== PHB2 (Prohibitin) in Sus scrofa ==

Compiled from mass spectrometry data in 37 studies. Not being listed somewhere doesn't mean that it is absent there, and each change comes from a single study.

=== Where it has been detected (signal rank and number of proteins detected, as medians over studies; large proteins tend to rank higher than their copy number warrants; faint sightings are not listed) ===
* cecum	#110 of 3500 (1 study)
* right ventricle	#140 of 5000 (1 study)
* left atrium	#150 of 5200 (1 study)
* anterior pituitary cells	#180 of 6400 (1 study)
* right atrium	#160 of 5200 (1 study)
* pancreatic ductal organoids	#210 of 8300 (1 study)
* IPEC-J2 cells (Sus scrofa with Salmonella enterica)	#110 of 2100 (1 study)
* left ventricle	#170 of 5000 (1 study)
* kidney	#140 of 3300 (1 study)
* IPEC-J2 cells	#130 of 2000 (1 study)
* stomach pylorus	#170 of 3000 (1 study)
* proximal colon	#180 of 3500 (1 study)
* caudate nucleus	#230 of 5100 (1 study)
* oocytes	#140 of 1700 (1 study)
* bladder urothelium	#87 of 490 (1 study)
* heart	#200 of 2400 (1 study)
* heart left ventricle	#230 of 2400 (2 studies, 140 to 320)
* jejunum	#300 of 3500 (1 study)
* duodenum	#310 of 3500 (1 study)
* distal colon	#300 of 3200 (1 study)
* longissimus dorsi muscle	#380 of 5100 (1 study)
* liver	#360 of 3700 (2 studies, 290 to 420)
* heart	#230 of 1400 (1 study)
* sperm	#240 of 1500 (2 studies, 160 to 320)
* granulosa cells	#380 of 3700 (2 studies, 120 to 640)
* lung	#480 of 4600 (1 study)
* lung	#470 of 4200 (2 studies, 450 to 480)
* stomach fundus	#360 of 2400 (1 study)
* cerebral cortex	#520 of 4600 (1 study)
* ileum	#450 of 3300 (1 study)
* pituitary gland	#640 of 6400 (1 study)
* pancreas	#640 of 6500 (2 studies, 530 to 760)
* glomerulus	#310 of 1400 (1 study)
* artery	#410 of 2100 (1 study)
* skeletal muscle	#420 of 1900 (2 studies, 390 to 440)
* sperm	#400 of 1700 (1 study)
* vocal fold	#400 of 1600 (1 study)
* airway leukocytes	#500 of 2400 (1 study)
* lung lower lobe	#600 of 3200 (1 study)
* peripheral blood mononuclear cells	#610 of 2800 (1 study)
* lung upper lobe	#660 of 2900 (1 study)
* small intestine submucosa	#450 of 1300 (1 study)
* breast	#610 of 2200 (1 study)
* endometrium	#1100 of 5100 (1 study)
* jejunum	#690 of 1300 (1 study)
* jejunum (Sus scrofa domesticus with Porcine epidemic diarrhea virus)	#680 of 1300 (1 study)

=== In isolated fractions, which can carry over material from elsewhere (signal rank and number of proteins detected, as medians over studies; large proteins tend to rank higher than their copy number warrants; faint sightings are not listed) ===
* artery, decellularized extracellular matrix	#250 of 2400 (1 study)
* gastric parietal cells, tubulovesicles	#260 of 2400 (1 study)
* gastric parietal cells, stimulation-associated vesicles	#330 of 2400 (1 study)

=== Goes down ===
* backfat of Ningxiang barrow pigs; 360 days vs 60 days of age: 1.4x (n=3)